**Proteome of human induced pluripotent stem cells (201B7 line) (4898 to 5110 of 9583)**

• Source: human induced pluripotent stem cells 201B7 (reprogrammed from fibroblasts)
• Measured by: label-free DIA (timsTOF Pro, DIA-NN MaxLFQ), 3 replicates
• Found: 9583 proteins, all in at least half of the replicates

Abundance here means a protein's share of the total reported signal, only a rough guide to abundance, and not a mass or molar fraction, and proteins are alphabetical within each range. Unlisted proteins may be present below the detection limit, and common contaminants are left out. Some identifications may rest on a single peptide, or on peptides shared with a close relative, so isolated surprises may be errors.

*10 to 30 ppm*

| gene | protein id |
| --- | --- |
| ACAD10 | Q6JQN1 |
| ADGRL2 | O95490 |
| AHDC1 | Q5TGY3 |
| AKAP9 | Q99996 |
| ALMS1 | Q8TCU4 |
| AMFR | Q9UKV5 |
| ANKRD10 | Q9NXR5 |
| ANO6 | Q4KMQ2 |
| ATAT1 | Q5SQI0 |
| ATG101 | Q9BSB4 |
| ATG12 | O94817 |
| ATG5 | Q9H1Y0 |
| ATP9B | O43861 |
| ATRN | O75882 |
| B4GAT1 | O43505 |
| BACH1 | O14867 |
| BOLA1 | Q9Y3E2 |
| BRD1 | O95696 |
| C1orf50 | Q9BV19 |
| CADM1 | Q9BY67 |
| CARS1 | P49589 |
| CBR4 | Q8N4T8 |
| CCDC117 | Q8IWD4 |
| CCDC97 | Q96F63 |
| CCNH | P51946 |
| CDPF1 | Q6NVV7 |
| CENPM | Q9NSP4 |
| CHKA | P35790 |
| CIB1 | Q99828 |
| CKS1B | P61024 |
| CLASP2 | O75122 |
| CLHC1 | Q8NHS4 |
| CLSPN | Q9HAW4 |
| CNOT2 | Q9NZN8 |
| COA6 | Q5JTJ3 |
| COMMD10 | Q9Y6G5 |
| CRYZL1 | O95825 |
| CTNNAL1 | Q9UBT7 |
| CYB5R1 | Q9UHQ9 |
| DEPDC7 | Q96QD5 |
| DHX35 | Q9H5Z1 |
| DIP2B | Q9P265 |
| DOCK11 | Q5JSL3 |
| DPAGT1 | Q9H3H5 |
| DSC2 | Q02487 |
| DSN1 | Q9H410 |
| DYM | Q7RTS9 |
| DYSF | O75923 |
| EIF4H | Q15056 |
| EPB41L3 | Q9Y2J2 |
| ERBB2 | P04626 |
| ETNK1 | Q9HBU6 |
| FABP7 | O15540 |
| FAM234A | Q9H0X4 |
| FAM3A | P98173 |
| FAM91A1 | Q658Y4 |
| FANCE | Q9HB96 |
| FHIP1A | Q05DH4 |
| FN3KRP | Q9HA64 |
| FRYL | O94915 |
| GABARAP | O95166 |
| GFM2 | Q969S9 |
| GGPS1 | O95749 |
| GLIPR2 | Q9H4G4 |
| GOLGA4 | Q13439 |
| GPR61 | Q9BZJ8 |
| HAPLN3 | Q96S86 |
| HDGFL2 | Q7Z4V5 |
| HEMK2 | Q9Y5N5 |
| HIRA | P54198 |
| HMCES | Q96FZ2 |
| HOMER3 | Q9NSC5 |
| HOXB-AS3 | C0HLZ6 |
| HPS6 | Q86YV9 |
| HSD11B2 | P80365 |
| IBA57 | Q5T440 |
| IFIT3 | O14879 |
| ITPR2 | Q14571 |
| JMY | Q8N9B5 |
| KCTD12 | Q96CX2 |
| KLHL3 | Q9UH77 |
| KMT2D | O14686 |
| KSR1 | Q8IVT5 |
| L3HYPDH | Q96EM0 |
| LAMA1 | P25391 |
| LRSAM1 | Q6UWE0 |
| MAEA | Q7L5Y9 |
| MARVELD1 | Q9BSK0 |
| MAX | P61244 |
| MED27 | Q6P2C8 |
| METTL18 | O95568 |
| MGAT1 | P26572 |
| MKRN2 | Q9H000 |
| MNT | Q99583 |
| MOCS2 | O96033 |
| MPP7 | Q5T2T1 |
| MRPS14 | O60783 |
| MRS2 | Q9HD23 |
| MSL2 | Q9HCI7 |
| MT-CYB | P00156 |
| MTFR1L | Q9H019 |
| MUTYH | Q9UIF7 |
| MZT1 | Q08AG7 |
| NCBP2AS2 | Q69YL0 |
| NCOR2 | Q9Y618 |
| NDUFB8 | O95169 |
| NEDD1 | Q8NHV4 |
| NIBAN1 | Q9BZQ8 |
| NLRC4 | Q9NPP4 |
| NOL8 | Q76FK4 |
| NUFIP1 | Q9UHK0 |
| NYNRIN | Q9P2P1 |
| OBI1 | Q5W0B1 |
| ORC1 | Q13415 |
| PALS1 | Q8N3R9 |
| PARS2 | Q7L3T8 |
| PATL1 | Q86TB9 |
| PEDS1 | A5PLL7 |
| PHYHD1 | Q5SRE7 |
| PICK1 | Q9NRD5 |
| PKMYT1 | Q99640 |
| PLAAT3 | P53816 |
| PLD2 | O14939 |
| PLEKHG3 | A1L390 |
| PLIN2 | Q99541 |
| PNMA1 | Q8ND90 |
| POT1 | Q9NUX5 |
| PPP2R1B | P30154 |
| PRKAA2 | P54646 |
| PRR11 | Q96HE9 |
| PTN | P21246 |
| RAB27A | P51159 |
| RABEP1 | Q15276 |
| RASA2 | Q15283 |
| RB1CC1 | Q8TDY2 |
| RELA | Q04206 |
| RHBDD3 | Q9Y3P4 |
| RIMKLB | Q9ULI2 |
| RIOK3 | O14730 |
| RNF141 | Q8WVD5 |
| RNF7 | Q9UBF6 |
| ROMO1 | P60602 |
| RPS6KB1 | P23443 |
| RRN3 | Q9NYV6 |
| RTN4IP1 | Q8WWV3 |
| RUFY3 | Q7L099 |
| SCAI | Q8N9R8 |
| SCARB1 | Q8WTV0 |
| SEC22A | Q96IW7 |
| SEPTIN11 | Q9NVA2 |
| SESN2 | P58004 |
| SETD2 | Q9BYW2 |
| SGF29 | Q96ES7 |
| SHC1 | P29353 |
| SHKBP1 | Q8TBC3 |
| SIPA1 | Q96FS4 |
| SLBP | Q14493 |
| SLC35A2 | P78381 |
| SLC38A2 | Q96QD8 |
| SLC38A7 | Q9NVC3 |
| SLMAP | Q14BN4 |
| SMG7 | Q92540 |
| SNX24 | Q9Y343 |
| SON | P18583 |
| SORBS3 | O60504 |
| SP1 | P08047 |
| SPATA33 | Q96N06 |
| STAU2 | Q9NUL3 |
| STK3 | Q13188 |
| STOM | P27105 |
| STXBP6 | Q8NFX7 |
| SUFU | Q9UMX1 |
| SVIL | O95425 |
| SYNRG | Q9UMZ2 |
| TAF1B | Q53T94 |
| TAF6L | Q9Y6J9 |
| TBK1 | Q9UHD2 |
| TCAF2 | A6NFQ2 |
| TCF20 | Q9UGU0 |
| TGIF2 | Q9GZN2 |
| TJP3 | O95049 |
| TMEM128 | Q5BJH2 |
| TOGARAM2 | Q6ZUX3 |
| TOR2A | Q5JU69 |
| TRIM11 | Q96F44 |
| TRIM65 | Q6PJ69 |
| TUSC2 | O75896 |
| TXNRD3 | Q86VQ6 |
| TYRO3 | Q06418 |
| UBXN6 | Q9BZV1 |
| USP34 | Q70CQ2 |
| VPS37A | Q8NEZ2 |
| VPS37C | A5D8V6 |
| VPS72 | Q15906 |
| VPS8 | Q8N3P4 |
| VWA8 | A3KMH1 |
| WDFY3 | Q8IZQ1 |
| WDR37 | Q9Y2I8 |
| WDR87 | Q6ZQQ6 |
| WDR89 | Q96FK6 |
| WIZ | O95785 |
| WNK3 | Q9BYP7 |
| WWC1 | Q8IX03 |
| XRN1 | Q8IZH2 |
| YBEY | P58557 |
| YIPF6 | Q96EC8 |
| ZFYVE19 | Q96K21 |
| ZIC3 | O60481 |
| ZMYM1 | Q5SVZ6 |
| ZNF423 | Q2M1K9 |
| ZNF593 | O00488 |
| ZNF609 | O15014 |
| ZSCAN12 | O43309 |